**Akkermansia muciniphila acpP Acyl carrier protein [B2UQS2]**

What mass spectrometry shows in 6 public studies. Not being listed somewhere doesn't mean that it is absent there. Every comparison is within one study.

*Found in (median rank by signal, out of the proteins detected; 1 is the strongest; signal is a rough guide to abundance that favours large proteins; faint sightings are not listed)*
cultured cells; no. 210 of 1400 (4 studies, 1 to 690)
feces (Mus musculus with Bacteroides caecimuris with Akkermansia muciniphila); no. 690 of 3900 (1 study)

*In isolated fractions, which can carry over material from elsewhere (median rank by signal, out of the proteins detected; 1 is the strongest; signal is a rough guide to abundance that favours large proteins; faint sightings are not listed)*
cultured cells, EV-free supernatant; no. 180 of 1000 (1 study)

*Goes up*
added Akkermansia muciniphila vs Bacteroides caecimuris alone, in control mice [feces of gnotobiotic mice colonized with Bacteroides caecimuris]: quantified only in wild type, +Akkermansia (n=6)
added Akkermansia muciniphila vs Bacteroides caecimuris alone, in Hsp60-deleted mice [feces of gnotobiotic mice colonized with Bacteroides caecimuris]: quantified only in Hsp60 deletion, +Akkermansia (n=6)

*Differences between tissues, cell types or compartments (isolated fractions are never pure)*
extracellular vesicles vs EV-free supernatant [secreted fractions of Akkermansia muciniphila culture medium]: 18x lower (n=3)